Zymomonas mobilis Gluconate permease (gntP)

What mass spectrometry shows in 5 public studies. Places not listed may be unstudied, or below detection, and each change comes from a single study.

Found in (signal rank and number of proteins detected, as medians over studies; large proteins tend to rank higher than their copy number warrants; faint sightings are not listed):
* cultured cells | #980 of 1600 (3 studies, 950 to 1100)

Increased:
* cellobiose-adapted growth vs glucose growth [cell pellets of Zymomonas mobilis ZM4 expressing Caulobacter crescentus glycosyl hydrolase GH3]: 1.7-fold (n=3)

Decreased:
* 0.15 M isobutanol vs untreated minimal medium [Zymomonas mobilis ZM4 cultures grown anaerobically]: 1.6-fold (n=4)